mat2a, S-adenosylmethionine synthase in Xenopus tropicalis

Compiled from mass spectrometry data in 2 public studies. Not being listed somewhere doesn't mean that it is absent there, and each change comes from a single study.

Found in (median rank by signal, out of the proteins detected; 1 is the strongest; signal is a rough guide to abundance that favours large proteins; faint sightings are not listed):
  embryo; rank 490 of 1900 (1 study)
  toe tip with claw; rank 1200 of 2100 (1 study)
  toe tip; rank 1400 of 2300 (1 study)

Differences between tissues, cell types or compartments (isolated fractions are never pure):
  Xenopus tropicalis | clawed inner toe tips vs back skin | 3.5× higher (n=3)